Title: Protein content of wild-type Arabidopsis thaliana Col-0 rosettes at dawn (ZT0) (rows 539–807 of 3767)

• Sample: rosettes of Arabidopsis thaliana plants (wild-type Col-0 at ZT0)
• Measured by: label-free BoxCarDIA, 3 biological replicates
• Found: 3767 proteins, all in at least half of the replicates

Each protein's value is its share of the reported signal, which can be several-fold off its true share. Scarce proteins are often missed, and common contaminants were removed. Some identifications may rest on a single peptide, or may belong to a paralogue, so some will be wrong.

{"gene": "AT1G74730.1", "protein_name": "transmembrane protein%2C putative (DUF1118)", "amount (%)": 0.025}
{"gene": "RPL13AA", "protein_name": "Large ribosomal subunit protein uL13z", "amount (%)": 0.025}
{"gene": "RPL4D", "protein_name": "Large ribosomal subunit protein uL4y", "amount (%)": 0.025}
{"gene": "PLAT1", "protein_name": "PLAT domain-containing protein 1", "amount (%)": 0.025}
{"gene": "DXR", "protein_name": "1-deoxy-D-xylulose 5-phosphate reductoisomerase, chloroplastic", "amount (%)": 0.025}
{"gene": "RPL7C", "protein_name": "Large ribosomal subunit protein uL30x", "amount (%)": 0.025}
{"gene": "AT5G55610", "protein_name": "isopentenyl-diphosphate delta-isomerase", "amount (%)": 0.025}
{"gene": "RPL18AC", "protein_name": "Large ribosomal subunit protein eL20x", "amount (%)": 0.025}
{"gene": "MPA1", "protein_name": "Puromycin-sensitive aminopeptidase", "amount (%)": 0.025}
{"gene": "HSP70-3", "protein_name": "Heat shock 70 kDa protein 3", "amount (%)": 0.025}
{"gene": "At2g44050", "protein_name": "6,7-dimethyl-8-ribityllumazine synthase, chloroplastic", "amount (%)": 0.025}
{"gene": "GLYR1", "protein_name": "Glyoxylate/succinic semialdehyde reductase 1", "amount (%)": 0.025}
{"gene": "CARB", "protein_name": "Carbamoyl phosphate synthase arginine-specific large chain, chloroplastic", "amount (%)": 0.025}
{"gene": "TUBA6", "protein_name": "Tubulin alpha-6 chain", "amount (%)": 0.025}
{"gene": "HSP90-7", "protein_name": "Endoplasmin homolog", "amount (%)": 0.025}
{"gene": "FDH1", "protein_name": "Formate dehydrogenase, chloroplastic/mitochondrial", "amount (%)": 0.025}
{"gene": "At2g20420", "protein_name": "Succinate--CoA ligase [ADP-forming] subunit beta, mitochondrial", "amount (%)": 0.025}
{"gene": "RPL32A", "protein_name": "Large ribosomal subunit protein eL32z", "amount (%)": 0.025}
{"gene": "FLA7", "protein_name": "Fasciclin-like arabinogalactan protein 7", "amount (%)": 0.024}
{"gene": "RPL17", "protein_name": "Large ribosomal subunit protein bL17c", "amount (%)": 0.024}
{"gene": "PBB2", "protein_name": "Proteasome subunit beta type-7-B", "amount (%)": 0.024}
{"gene": "THIC", "protein_name": "Phosphomethylpyrimidine synthase, chloroplastic", "amount (%)": 0.024}
{"gene": "TIC21", "protein_name": "Protein TIC 21, chloroplastic", "amount (%)": 0.024}
{"gene": "RPL37AC", "protein_name": "Large ribosomal subunit protein eL43y", "amount (%)": 0.024}
{"gene": "CDC48A", "protein_name": "Cell division control protein 48 homolog A", "amount (%)": 0.024}
{"gene": "At1g78850", "protein_name": "EP1-like glycoprotein 3", "amount (%)": 0.024}
{"gene": "PUMP1", "protein_name": "Mitochondrial uncoupling protein 1", "amount (%)": 0.024}
{"gene": "PGM1", "protein_name": "2,3-bisphosphoglycerate-independent phosphoglycerate mutase 1", "amount (%)": 0.024}
{"gene": "RPL31", "protein_name": "Large ribosomal subunit protein bL31c", "amount (%)": 0.024}
{"gene": "CHLD", "protein_name": "Magnesium-chelatase subunit ChlD, chloroplastic", "amount (%)": 0.024}
{"gene": "LHCB3", "protein_name": "Chlorophyll a-b binding protein 3, chloroplastic", "amount (%)": 0.024}
{"gene": "DVR", "protein_name": "Divinyl chlorophyllide a 8-vinyl-reductase, chloroplastic", "amount (%)": 0.024}
{"gene": "IIL1", "protein_name": "3-isopropylmalate dehydratase large subunit, chloroplastic", "amount (%)": 0.023}
{"gene": "TIC110", "protein_name": "Protein TIC110, chloroplastic", "amount (%)": 0.023}
{"gene": "TRXM2", "protein_name": "Thioredoxin M2, chloroplastic", "amount (%)": 0.023}
{"gene": "EMB2360", "protein_name": "Glutathione reductase, chloroplastic", "amount (%)": 0.023}
{"gene": "UGD2", "protein_name": "UDP-glucose 6-dehydrogenase 2", "amount (%)": 0.023}
{"gene": "GLB1", "protein_name": "Nitrogen regulatory protein P-II homolog", "amount (%)": 0.023}
{"gene": "CCT6A", "protein_name": "T-complex protein 1 subunit zeta 1", "amount (%)": 0.023}
{"gene": "RHM1", "protein_name": "Trifunctional UDP-glucose 4,6-dehydratase/UDP-4-keto-6-deoxy-D-glucose 3,5-epimerase/UDP-4-keto-L-rhamnose-reductase RHM1", "amount (%)": 0.023}
{"gene": "ELF5A-2", "protein_name": "Eukaryotic translation initiation factor 5A-2", "amount (%)": 0.023}
{"gene": "CARA", "protein_name": "Carbamoyl phosphate synthase small chain, chloroplastic", "amount (%)": 0.023}
{"gene": "CLPT2", "protein_name": "ATP-dependent Clp protease ATP-binding subunit CLPT2, chloroplastic", "amount (%)": 0.023}
{"gene": "FTSH5", "protein_name": "ATP-dependent zinc metalloprotease FTSH 5, chloroplastic", "amount (%)": 0.023}
{"gene": "rpl36", "protein_name": "Large ribosomal subunit protein bL36c", "amount (%)": 0.023}
{"gene": "FFC", "protein_name": "Signal recognition particle subunit SRP54, chloroplastic", "amount (%)": 0.023}
{"gene": "At2g21250", "protein_name": "NAD(P)-linked oxidoreductase superfamily protein", "amount (%)": 0.023}
{"gene": "AT3G52500.1", "protein_name": "Eukaryotic aspartyl protease family protein", "amount (%)": 0.023}
{"gene": "CYC1-2", "protein_name": "Cytochrome c1 2, heme protein, mitochondrial", "amount (%)": 0.023}
{"gene": "PAP4", "protein_name": "Probable plastid-lipid-associated protein 4, chloroplastic", "amount (%)": 0.023}
{"gene": "PIP1-1", "protein_name": "Aquaporin PIP1-1", "amount (%)": 0.023}
{"gene": "FLA2", "protein_name": "Fasciclin-like arabinogalactan protein 2", "amount (%)": 0.023}
{"gene": "CYP38", "protein_name": "Peptidyl-prolyl cis-trans isomerase CYP38, chloroplastic", "amount (%)": 0.022}
{"gene": "PAP8", "protein_name": "Probable plastid-lipid-associated protein 8, chloroplastic", "amount (%)": 0.022}
{"gene": "PDIL1-1", "protein_name": "Protein disulfide isomerase-like 1-1", "amount (%)": 0.022}
{"gene": "RPS10A", "protein_name": "Small ribosomal subunit protein eS10z", "amount (%)": 0.022}
{"gene": "FLA13", "protein_name": "Fasciclin-like arabinogalactan protein 13", "amount (%)": 0.022}
{"gene": "ASP1", "protein_name": "Aspartate aminotransferase, mitochondrial", "amount (%)": 0.022}
{"gene": "RGP1", "protein_name": "UDP-arabinopyranose mutase 1", "amount (%)": 0.022}
{"gene": "SPDSYN1", "protein_name": "Spermidine synthase 1", "amount (%)": 0.022}
{"gene": "rpl2-A", "protein_name": "Large ribosomal subunit protein uL2cz/uL2cy", "amount (%)": 0.022}
{"gene": "At1g29880", "protein_name": "Glycine--tRNA ligase, mitochondrial 1", "amount (%)": 0.022}
{"gene": "PPL1", "protein_name": "PsbP-like protein 1, chloroplastic", "amount (%)": 0.022}
{"gene": "At4g37480", "protein_name": "Chaperone DnaJ-domain superfamily protein", "amount (%)": 0.022}
{"gene": "TIC55", "protein_name": "Protein TIC 55, chloroplastic", "amount (%)": 0.022}
{"gene": "BOU", "protein_name": "Mitochondrial carnitine/acylcarnitine carrier-like protein", "amount (%)": 0.022}
{"gene": "OSCA3.1", "protein_name": "Hyperosmolality-gated Ca2+ permeable channel 3.1", "amount (%)": 0.022}
{"gene": "KAB1", "protein_name": "Probable voltage-gated potassium channel subunit beta", "amount (%)": 0.022}
{"gene": "RPL14B", "protein_name": "Large ribosomal subunit protein eL14y", "amount (%)": 0.022}
{"gene": "At3g13930", "protein_name": "Dihydrolipoyllysine-residue acetyltransferase component 2 of pyruvate dehydrogenase complex, mitochondrial", "amount (%)": 0.022}
{"gene": "PHB3", "protein_name": "Prohibitin-3, mitochondrial", "amount (%)": 0.022}
{"gene": "RPL32B", "protein_name": "Large ribosomal subunit protein eL32y", "amount (%)": 0.022}
{"gene": "SBP2", "protein_name": "Selenium-binding protein 2", "amount (%)": 0.022}
{"gene": "ACT7", "protein_name": "Actin-7", "amount (%)": 0.022}
{"gene": "SSU1", "protein_name": "3-isopropylmalate dehydratase small subunit 1", "amount (%)": 0.021}
{"gene": "COX15", "protein_name": "Heme A synthase COX15", "amount (%)": 0.021}
{"gene": "ML3", "protein_name": "MD-2-related lipid-recognition protein 3", "amount (%)": 0.021}
{"gene": "COR47", "protein_name": "Dehydrin COR47", "amount (%)": 0.021}
{"gene": "HEME1", "protein_name": "Uroporphyrinogen decarboxylase 1, chloroplastic", "amount (%)": 0.021}
{"gene": "FIB2", "protein_name": "rRNA 2'-O-methyltransferase fibrillarin 2", "amount (%)": 0.021}
{"gene": "JAL35", "protein_name": "Jacalin-related lectin 35", "amount (%)": 0.021}
{"gene": "PPD6", "protein_name": "PsbP domain-containing protein 6, chloroplastic", "amount (%)": 0.021}
{"gene": "VSP1", "protein_name": "Vegetative storage protein 1", "amount (%)": 0.021}
{"gene": "SIR", "protein_name": "Assimilatory sulfite reductase (ferredoxin), chloroplastic", "amount (%)": 0.021}
{"gene": "ATTI6", "protein_name": "Defensin-like protein 197", "amount (%)": 0.021}
{"gene": "At1g21065", "protein_name": "secondary thiamine-phosphate synthase enzyme", "amount (%)": 0.021}
{"gene": "CCT3", "protein_name": "T-complex protein 1 subunit gamma", "amount (%)": 0.021}
{"gene": "At5g11420", "protein_name": "BIIDXI-like protein At5g11420", "amount (%)": 0.021}
{"gene": "AAC3", "protein_name": "ADP,ATP carrier protein 3, mitochondrial", "amount (%)": 0.021}
{"gene": "RPL36A", "protein_name": "Large ribosomal subunit protein eL36z", "amount (%)": 0.021}
{"gene": "RPL29", "protein_name": "Large ribosomal subunit protein uL29c", "amount (%)": 0.021}
{"gene": "WIN1", "protein_name": "Acetylornithine aminotransferase, chloroplastic/mitochondrial", "amount (%)": 0.021}
{"gene": "At1g42960", "protein_name": "inner membrane localized protein", "amount (%)": 0.021}
{"gene": "LPA3", "protein_name": "Protein LPA3", "amount (%)": 0.021}
{"gene": "CLPP4", "protein_name": "ATP-dependent Clp protease proteolytic subunit 4, chloroplastic", "amount (%)": 0.02}
{"gene": "DHS2", "protein_name": "Phospho-2-dehydro-3-deoxyheptonate aldolase 2, chloroplastic", "amount (%)": 0.02}
{"gene": "QCR7-1", "protein_name": "Cytochrome b-c1 complex subunit 7-1, mitochondrial", "amount (%)": 0.02}
{"gene": "PLAT2", "protein_name": "PLAT domain-containing protein 2", "amount (%)": 0.02}
{"gene": "ACR12", "protein_name": "ACT domain-containing protein ACR12", "amount (%)": 0.02}
{"gene": "AT4G20440", "protein_name": "small nuclear ribonucleoprotein associated protein B", "amount (%)": 0.02}
{"gene": "CSD2", "protein_name": "Superoxide dismutase [Cu-Zn] 2, chloroplastic", "amount (%)": 0.02}
{"gene": "BCA4", "protein_name": "Beta carbonic anhydrase 4", "amount (%)": 0.02}
{"gene": "UCR1-1/UCR1-2", "protein_name": "Cytochrome b-c1 complex subunit Rieske-1, mitochondrial", "amount (%)": 0.02}
{"gene": "SAHH2", "protein_name": "Adenosylhomocysteinase 2", "amount (%)": 0.02}
{"gene": "PGDH1", "protein_name": "D-3-phosphoglycerate dehydrogenase 1, chloroplastic", "amount (%)": 0.02}
{"gene": "HSP90-6", "protein_name": "Heat shock protein 90-6, mitochondrial", "amount (%)": 0.02}
{"gene": "PAP12", "protein_name": "Probable plastid-lipid-associated protein 12, chloroplastic", "amount (%)": 0.02}
{"gene": "DPE2", "protein_name": "4-alpha-glucanotransferase DPE2", "amount (%)": 0.02}
{"gene": "ACO2", "protein_name": "1-aminocyclopropane-1-carboxylate oxidase 2", "amount (%)": 0.02}
{"gene": "At5g47840", "protein_name": "Adenylate kinase 2, chloroplastic", "amount (%)": 0.02}
{"gene": "At1g29670", "protein_name": "GDSL esterase/lipase At1g29670", "amount (%)": 0.02}
{"gene": "RPN9A", "protein_name": "26S proteasome non-ATPase regulatory subunit 13 homolog A", "amount (%)": 0.02}
{"gene": "FTRA2", "protein_name": "Ferredoxin-thioredoxin reductase subunit A2, chloroplastic", "amount (%)": 0.02}
{"gene": "MPPalpha1", "protein_name": "Probable mitochondrial-processing peptidase subunit alpha-1, mitochondrial", "amount (%)": 0.02}
{"gene": "TSN1", "protein_name": "Ribonuclease TUDOR 1", "amount (%)": 0.02}
{"gene": "LAP1", "protein_name": "Leucine aminopeptidase 1", "amount (%)": 0.02}
{"gene": "At3g28220", "protein_name": "TRAF-like family protein", "amount (%)": 0.02}
{"gene": "APY5", "protein_name": "Probable apyrase 5", "amount (%)": 0.02}
{"gene": "GWD1", "protein_name": "Alpha-glucan water dikinase 1, chloroplastic", "amount (%)": 0.019}
{"gene": "AT3G44100.1", "protein_name": "MD-2-related lipid recognition domain-containing protein", "amount (%)": 0.019}
{"gene": "At5g47190", "protein_name": "Large ribosomal subunit protein bL19cy", "amount (%)": 0.019}
{"gene": "EBP1", "protein_name": "ERBB-3 BINDING PROTEIN 1", "amount (%)": 0.019}
{"gene": "RPS31", "protein_name": "Small ribosomal subunit protein bTHXc", "amount (%)": 0.019}
{"gene": "RABA2A", "protein_name": "Ras-related protein RABA2a", "amount (%)": 0.019}
{"gene": "At2g34460", "protein_name": "Uncharacterized protein At2g34460, chloroplastic", "amount (%)": 0.019}
{"gene": "At3g62530", "protein_name": "ARM repeat superfamily protein", "amount (%)": 0.019}
{"gene": "At2g21160", "protein_name": "Translocon-associated protein subunit alpha", "amount (%)": 0.019}
{"gene": "DIT2-1", "protein_name": "Dicarboxylate transporter 2.1, chloroplastic", "amount (%)": 0.019}
{"gene": "GSTL3", "protein_name": "Glutathione S-transferase L3", "amount (%)": 0.019}
{"gene": "AT4G38220", "protein_name": "Peptidase M20/M25/M40 family protein", "amount (%)": 0.019}
{"gene": "THFS", "protein_name": "Formate--tetrahydrofolate ligase", "amount (%)": 0.019}
{"gene": "UGP2", "protein_name": "UTP--glucose-1-phosphate uridylyltransferase 2", "amount (%)": 0.019}
{"gene": "At1g76160", "protein_name": "SKU5 similar 5", "amount (%)": 0.019}
{"gene": "CRT2", "protein_name": "Calreticulin-2", "amount (%)": 0.019}
{"gene": "PHS2", "protein_name": "Alpha-glucan phosphorylase 2, cytosolic", "amount (%)": 0.019}
{"gene": "ALY4", "protein_name": "THO complex subunit 4D", "amount (%)": 0.019}
{"gene": "ndhH", "protein_name": "NAD(P)H-quinone oxidoreductase subunit H, chloroplastic", "amount (%)": 0.019}
{"gene": "CLPR2", "protein_name": "ATP-dependent Clp protease proteolytic subunit-related protein 2, chloroplastic", "amount (%)": 0.019}
{"gene": "RABD1", "protein_name": "Ras-related protein RABD1", "amount (%)": 0.019}
{"gene": "AT1G01080", "protein_name": "RNA-binding (RRM/RBD/RNP motifs) family protein", "amount (%)": 0.019}
{"gene": "HEMB1", "protein_name": "Delta-aminolevulinic acid dehydratase 1, chloroplastic", "amount (%)": 0.019}
{"gene": "YMF19", "protein_name": "ATP synthase protein YMF19", "amount (%)": 0.019}
{"gene": "RER4", "protein_name": "Protein RETICULATA-RELATED 4, chloroplastic", "amount (%)": 0.019}
{"gene": "CPN10", "protein_name": "10 kDa chaperonin, mitochondrial", "amount (%)": 0.018}
{"gene": "At1g52510", "protein_name": "alpha/beta-Hydrolases superfamily protein", "amount (%)": 0.018}
{"gene": "At4g34450", "protein_name": "Coatomer subunit gamma", "amount (%)": 0.018}
{"gene": "AT4G22513", "protein_name": "Bifunctional inhibitor/lipid-transfer protein/seed storage 2S albumin superfamily protein", "amount (%)": 0.018}
{"gene": "FOLD2", "protein_name": "Bifunctional protein FolD 2", "amount (%)": 0.018}
{"gene": "rpl22", "protein_name": "Large ribosomal subunit protein uL22c", "amount (%)": 0.018}
{"gene": "FKBP19", "protein_name": "Peptidyl-prolyl cis-trans isomerase FKBP19, chloroplastic", "amount (%)": 0.018}
{"gene": "PAG1", "protein_name": "Proteasome subunit alpha type-3", "amount (%)": 0.018}
{"gene": "At5g28840", "protein_name": "GDP-mannose 3,5-epimerase", "amount (%)": 0.018}
{"gene": "RALF23/RALFL33", "protein_name": "Rapid alkalinization factor 23", "amount (%)": 0.018}
{"gene": "At1g29660", "protein_name": "GDSL esterase/lipase At1g29660", "amount (%)": 0.018}
{"gene": "At3g26450", "protein_name": "Polyketide cyclase/dehydrase and lipid transport superfamily protein", "amount (%)": 0.018}
{"gene": "RPS28A", "protein_name": "Small ribosomal subunit protein eS28z/eS28y", "amount (%)": 0.018}
{"gene": "PSAE2", "protein_name": "Photosystem I reaction center subunit IV B, chloroplastic", "amount (%)": 0.018}
{"gene": "CURT1A", "protein_name": "Protein CURVATURE THYLAKOID 1A, chloroplastic", "amount (%)": 0.018}
{"gene": "At3g08030", "protein_name": "DNA-directed RNA polymerase subunit beta (Protein of unknown function%2C DUF642)", "amount (%)": 0.018}
{"gene": "FLU", "protein_name": "Protein FLUORESCENT IN BLUE LIGHT, chloroplastic", "amount (%)": 0.018}
{"gene": "HSP90-5", "protein_name": "Heat shock protein 90-5, chloroplastic", "amount (%)": 0.018}
{"gene": "EMB1027", "protein_name": "Arginine--tRNA ligase, chloroplastic/mitochondrial", "amount (%)": 0.018}
{"gene": "RPL36C", "protein_name": "Large ribosomal subunit protein eL36x", "amount (%)": 0.018}
{"gene": "EMB86", "protein_name": "Alanine--tRNA ligase, chloroplastic/mitochondrial", "amount (%)": 0.018}
{"gene": "ACO4", "protein_name": "1-aminocyclopropane-1-carboxylate oxidase 4", "amount (%)": 0.018}
{"gene": "GLYR2", "protein_name": "Glyoxylate/succinic semialdehyde reductase 2, chloroplastic", "amount (%)": 0.018}
{"gene": "MPH1", "protein_name": "Protein MAINTENANCE OF PSII UNDER HIGH LIGHT 1", "amount (%)": 0.018}
{"gene": "At2g30620", "protein_name": "Histone H1.2", "amount (%)": 0.018}
{"gene": "LTA2", "protein_name": "Dihydrolipoyllysine-residue acetyltransferase component 4 of pyruvate dehydrogenase complex, chloroplastic", "amount (%)": 0.018}
{"gene": "PRF2", "protein_name": "Profilin-2", "amount (%)": 0.018}
{"gene": "GLX1", "protein_name": "Lactoylglutathione lyase GLX1", "amount (%)": 0.018}
{"gene": "HPR2", "protein_name": "Glyoxylate/hydroxypyruvate reductase A HPR2", "amount (%)": 0.018}
{"gene": "STR10", "protein_name": "Rhodanese-like domain-containing protein 10", "amount (%)": 0.018}
{"gene": "MPPbeta", "protein_name": "Probable mitochondrial-processing peptidase subunit beta, mitochondrial", "amount (%)": 0.018}
{"gene": "ATX1", "protein_name": "Copper transport protein ATX1", "amount (%)": 0.017}
{"gene": "At2g44760", "protein_name": "dihydroorotate dehydrogenase (DUF3598)", "amount (%)": 0.017}
{"gene": "At1g66430", "protein_name": "Probable fructokinase-6, chloroplastic", "amount (%)": 0.017}
{"gene": "RPP2B", "protein_name": "Large ribosomal subunit protein P2y", "amount (%)": 0.017}
{"gene": "FER4", "protein_name": "Ferritin-4, chloroplastic", "amount (%)": 0.017}
{"gene": "AGP31", "protein_name": "Non-classical arabinogalactan protein 31", "amount (%)": 0.017}
{"gene": "At1g70820", "protein_name": "phosphoglucomutase%2C putative / glucose phosphomutase", "amount (%)": 0.017}
{"gene": "DIM", "protein_name": "Delta(24)-sterol reductase", "amount (%)": 0.017}
{"gene": "PATL2", "protein_name": "Patellin-2", "amount (%)": 0.017}
{"gene": "At1g67280", "protein_name": "Probable lactoylglutathione lyase, chloroplastic", "amount (%)": 0.017}
{"gene": "FAP1", "protein_name": "Fatty-acid-binding protein 1", "amount (%)": 0.017}
{"gene": "CAC3", "protein_name": "Acetyl-coenzyme A carboxylase carboxyl transferase subunit alpha, chloroplastic", "amount (%)": 0.017}
{"gene": "PRF1", "protein_name": "Profilin-1", "amount (%)": 0.017}
{"gene": "PSAH1", "protein_name": "Photosystem I reaction center subunit VI-1, chloroplastic", "amount (%)": 0.017}
{"gene": "RPS7C", "protein_name": "Small ribosomal subunit protein eS7x", "amount (%)": 0.017}
{"gene": "FKBP16-3", "protein_name": "Peptidyl-prolyl cis-trans isomerase FKBP16-3, chloroplastic", "amount (%)": 0.017}
{"gene": "At4g17560", "protein_name": "Large ribosomal subunit protein bL19cz", "amount (%)": 0.017}
{"gene": "RPS12C", "protein_name": "Small ribosomal subunit protein eS12y", "amount (%)": 0.017}
{"gene": "CURT1C", "protein_name": "Protein CURVATURE THYLAKOID 1C, chloroplastic", "amount (%)": 0.017}
{"gene": "NUP155", "protein_name": "Nuclear pore complex protein NUP155", "amount (%)": 0.017}
{"gene": "At5g27470", "protein_name": "Serine--tRNA ligase, cytoplasmic", "amount (%)": 0.017}
{"gene": "OEP163", "protein_name": "Outer envelope pore protein 16-3, chloroplastic/mitochondrial", "amount (%)": 0.017}
{"gene": "HCF173", "protein_name": "Protein HIGH CHLOROPHYLL FLUORESCENCE PHENOTYPE 173, chloroplastic", "amount (%)": 0.017}
{"gene": "LHCB2.4", "protein_name": "Chlorophyll a-b binding protein 2.4, chloroplastic", "amount (%)": 0.017}
{"gene": "TIC20-II", "protein_name": "Protein TIC 20-II, chloroplastic", "amount (%)": 0.016}
{"gene": "At2g27680", "protein_name": "NAD(P)-linked oxidoreductase superfamily protein", "amount (%)": 0.016}
{"gene": "CHLG", "protein_name": "Chlorophyll synthase, chloroplastic", "amount (%)": 0.016}
{"gene": "PER34", "protein_name": "Peroxidase 34", "amount (%)": 0.016}
{"gene": "At4g31480", "protein_name": "Coatomer subunit beta-1", "amount (%)": 0.016}
{"gene": "ARF3", "protein_name": "ADP-ribosylation factor 3", "amount (%)": 0.016}
{"gene": "ENODL14", "protein_name": "Early nodulin-like protein 14", "amount (%)": 0.016}
{"gene": "TSB1", "protein_name": "Tryptophan synthase beta chain 1, chloroplastic", "amount (%)": 0.016}
{"gene": "At2g20360", "protein_name": "NADH dehydrogenase [ubiquinone] 1 alpha subcomplex subunit 9, mitochondrial", "amount (%)": 0.016}
{"gene": "TMN12", "protein_name": "Transmembrane 9 superfamily member 12", "amount (%)": 0.016}
{"gene": "RAF1.2", "protein_name": "Rubisco accumulation factor 1.2, chloroplastic", "amount (%)": 0.016}
{"gene": "RPN3A", "protein_name": "26S proteasome non-ATPase regulatory subunit 3 homolog A", "amount (%)": 0.016}
{"gene": "RPS3B", "protein_name": "Small ribosomal subunit protein uS3y", "amount (%)": 0.016}
{"gene": "At3g02730", "protein_name": "Thioredoxin F1, chloroplastic", "amount (%)": 0.016}
{"gene": "At4g28440", "protein_name": "Uncharacterized protein At4g28440", "amount (%)": 0.016}
{"gene": "At2g42690", "protein_name": "Phospholipase A1-IIdelta", "amount (%)": 0.016}
{"gene": "TIF3B1", "protein_name": "Eukaryotic translation initiation factor 3 subunit B", "amount (%)": 0.016}
{"gene": "ACLB-1", "protein_name": "ATP-citrate synthase beta chain protein 1", "amount (%)": 0.016}
{"gene": "AT1G76010", "protein_name": "Alba DNA/RNA-binding protein", "amount (%)": 0.016}
{"gene": "SBT1.4", "protein_name": "Subtilisin-like protease SBT1.4", "amount (%)": 0.016}
{"gene": "AT2G34250", "protein_name": "SecY protein transport family protein", "amount (%)": 0.016}
{"gene": "AT3G55410", "protein_name": "2-oxoglutarate dehydrogenase%2C E1 component", "amount (%)": 0.016}
{"gene": "CYP19-2", "protein_name": "Peptidyl-prolyl cis-trans isomerase CYP19-2", "amount (%)": 0.016}
{"gene": "TIG", "protein_name": "Trigger factor-like protein TIG, Chloroplastic", "amount (%)": 0.016}
{"gene": "ACO3", "protein_name": "Aconitate hydratase 3, mitochondrial", "amount (%)": 0.016}
{"gene": "PHB2", "protein_name": "Prohibitin-2, mitochondrial", "amount (%)": 0.016}
{"gene": "RPS9", "protein_name": "Small ribosomal subunit protein uS9c", "amount (%)": 0.016}
{"gene": "IMPA2", "protein_name": "Importin subunit alpha-2", "amount (%)": 0.016}
{"gene": "At1g06760", "protein_name": "Histone H1.1", "amount (%)": 0.016}
{"gene": "HS1", "protein_name": "Stress-response A/B barrel domain-containing protein HS1", "amount (%)": 0.016}
{"gene": "At4g00770", "protein_name": "DUF4378 domain protein", "amount (%)": 0.016}
{"gene": "SOQ1", "protein_name": "Protein SUPPRESSOR OF QUENCHING 1, chloroplastic", "amount (%)": 0.016}
{"gene": "NLP3", "protein_name": "Omega-amidase, chloroplastic", "amount (%)": 0.016}
{"gene": "At1g14345", "protein_name": "NAD(P)-linked oxidoreductase superfamily protein", "amount (%)": 0.016}
{"gene": "AT1G12230", "protein_name": "Aldolase superfamily protein", "amount (%)": 0.016}
{"gene": "TOC75-3", "protein_name": "Protein TOC75-3, chloroplastic", "amount (%)": 0.016}
{"gene": "AT1G48860.1", "protein_name": "RNA 3'-terminal phosphate cyclase/enolpyruvate transferase%2C alpha/beta", "amount (%)": 0.016}
{"gene": "GBSS1", "protein_name": "Granule-bound starch synthase 1, chloroplastic/amyloplastic", "amount (%)": 0.016}
{"gene": "At2g21960", "protein_name": "transmembrane protein", "amount (%)": 0.016}
{"gene": "PDH-E1 ALPHA", "protein_name": "Pyruvate dehydrogenase E1 component subunit alpha-3, chloroplastic", "amount (%)": 0.016}
{"gene": "CP31B", "protein_name": "RNA-binding protein CP31B, chloroplastic", "amount (%)": 0.016}
{"gene": "BFRUCT4", "protein_name": "Acid beta-fructofuranosidase 4, vacuolar", "amount (%)": 0.016}
{"gene": "AT1G36390.1", "protein_name": "Co-chaperone GrpE family protein", "amount (%)": 0.015}
{"gene": "At5g65370", "protein_name": "Putative clathrin assembly protein At5g65370", "amount (%)": 0.015}
{"gene": "CSY4", "protein_name": "Citrate synthase 4, mitochondrial", "amount (%)": 0.015}
{"gene": "KAT5", "protein_name": "3-ketoacyl-CoA thiolase 5, peroxisomal", "amount (%)": 0.015}
{"gene": "HOL1", "protein_name": "Thiocyanate methyltransferase 1", "amount (%)": 0.015}
{"gene": "BASS2", "protein_name": "Sodium/pyruvate cotransporter BASS2, chloroplastic", "amount (%)": 0.015}
{"gene": "TIF3F1", "protein_name": "Eukaryotic translation initiation factor 3 subunit F", "amount (%)": 0.015}
{"gene": "MTK", "protein_name": "Methylthioribose kinase", "amount (%)": 0.015}
{"gene": "MAP1B", "protein_name": "Methionine aminopeptidase 1B, chloroplastic", "amount (%)": 0.015}
{"gene": "IDH6", "protein_name": "Isocitrate dehydrogenase [NAD] catalytic subunit 6, mitochondrial", "amount (%)": 0.015}
{"gene": "UMK3", "protein_name": "UMP-CMP kinase 3", "amount (%)": 0.015}
{"gene": "At4g24830", "protein_name": "Argininosuccinate synthase, chloroplastic", "amount (%)": 0.015}
{"gene": "AT5G17170.1", "protein_name": "rubredoxin family protein", "amount (%)": 0.015}
{"gene": "UP3", "protein_name": "Stress-response A/B barrel domain-containing protein UP3", "amount (%)": 0.015}
{"gene": "At5g42765", "protein_name": "plasma membrane fusion protein", "amount (%)": 0.015}
{"gene": "PPOX1", "protein_name": "Protoporphyrinogen oxidase 1, chloroplastic", "amount (%)": 0.015}
{"gene": "AXS2", "protein_name": "UDP-D-apiose/UDP-D-xylose synthase 2", "amount (%)": 0.015}
{"gene": "DIR20", "protein_name": "Dirigent protein 20", "amount (%)": 0.015}
{"gene": "PAP26", "protein_name": "Bifunctional purple acid phosphatase 26", "amount (%)": 0.015}
{"gene": "GRF10", "protein_name": "14-3-3-like protein GF14 epsilon", "amount (%)": 0.015}
{"gene": "GAMMACA2", "protein_name": "Gamma carbonic anhydrase 2, mitochondrial", "amount (%)": 0.015}
{"gene": "RABG3F", "protein_name": "Ras-related protein RABG3f", "amount (%)": 0.015}
{"gene": "CYTB5-E", "protein_name": "Cytochrome b5 isoform E", "amount (%)": 0.015}
{"gene": "RPS27D", "protein_name": "Small ribosomal subunit protein eS27w", "amount (%)": 0.015}
{"gene": "COX6B-1", "protein_name": "Cytochrome c oxidase subunit 6b-1", "amount (%)": 0.015}
{"gene": "UBP11", "protein_name": "Putative ubiquitin carboxyl-terminal hydrolase 11", "amount (%)": 0.015}
{"gene": "PAP2", "protein_name": "Probable plastid-lipid-associated protein 2, chloroplastic", "amount (%)": 0.015}
{"gene": "VHA-a3", "protein_name": "V-type proton ATPase subunit a3", "amount (%)": 0.015}
{"gene": "PCNA", "protein_name": "Proliferating cellular nuclear antigen 1", "amount (%)": 0.015}